## Akap8, A-kinase anchor protein 8, Rattus norvegicus [Q63014]

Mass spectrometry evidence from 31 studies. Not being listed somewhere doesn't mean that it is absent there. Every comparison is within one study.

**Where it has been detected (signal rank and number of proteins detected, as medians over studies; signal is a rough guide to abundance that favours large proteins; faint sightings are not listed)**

R28 cells	no. 800 of 4200 (1 study)
INS-1 832/13 cells	no. 890 of 3200 (1 study)
heart primordium	no. 1800 of 7200 (1 study)
INS-1 cells	no. 1600 of 5000 (1 study)
RCS cells	no. 1500 of 3400 (1 study)
primitive heart tube	no. 2200 of 7100 (1 study)
oligodendrocyte precursor cells	no. 1600 of 3400 (1 study)
INS-1E cells	no. 2800 of 10000 (1 study)
PC12 cells	no. 1900 of 3700 (2 studies, 1500 to 2200)
NR8383 cells	no. 2400 of 6000 (1 study)
cardiomyocytes	no. 2200 of 4700 (2 studies, 2100 to 2300)
thymus	no. 2000 of 3800 (1 study)
cultured neuronal cells	no. 2800 of 6300 (1 study)
frontal cortex	no. 2900 of 6700 (1 study)
neurointermediate lobe of pituitary	no. 3200 of 7400 (2 studies, 2500 to 3800)
astrocytes	no. 2500 of 3700 (1 study)
spermatids	no. 2800 of 4200 (1 study)
atrial cardiomyocytes	no. 2900 of 4400 (1 study)
cortical neurons	no. 3100 of 4700 (1 study)
heart	no. 3700 of 6500 (2 studies, 3100 to 4300)
submandibular gland	no. 3200 of 4700 (1 study)
kidney	no. 4100 of 7600 (2 studies, 3600 to 4700)
testis	no. 3800 of 5600 (1 study)
kidney tubules	no. 4000 of 5900 (1 study)
glomerulus	no. 4100 of 6200 (1 study)
bone marrow mesenchymal stromal cells	no. 5000 of 7300 (1 study)

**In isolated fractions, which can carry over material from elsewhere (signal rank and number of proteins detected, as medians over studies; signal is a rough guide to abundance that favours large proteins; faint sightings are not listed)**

INS-1E cells, nucleus	no. 550 of 9300 (1 study)

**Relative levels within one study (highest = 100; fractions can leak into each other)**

fractions of INS-1E cells: nucleus 100, whole 8, membranes 3, cytoplasm 2

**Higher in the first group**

7-day myotubes vs undifferentiated myoblasts [membrane-enriched fraction of rat L6 myoblast cell line differentiated into myotubes]: 1.4-fold (n=3)

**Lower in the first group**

morphine (10 mg/kg daily, 10 days) vs saline control [liver microsomal fraction of adult male Wistar rats]: 1.6-fold (n=3)

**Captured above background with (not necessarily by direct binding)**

AKAP2 immunoprecipitation vs control IgG [anti-AKAP2 immunoprecipitations from primary rat cardiac fibroblasts]: quantified only in AKAP2 IP (n=3)

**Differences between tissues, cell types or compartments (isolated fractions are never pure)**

cytoplasm vs total lysate [Rattus norvegicus INS-1E cells]: 5.6-fold lower (n=3)
membrane fraction vs total lysate [Rattus norvegicus INS-1E cells]: 3.1-fold lower (n=3)
nucleus vs total lysate [Rattus norvegicus INS-1E cells]: 12-fold higher (n=3)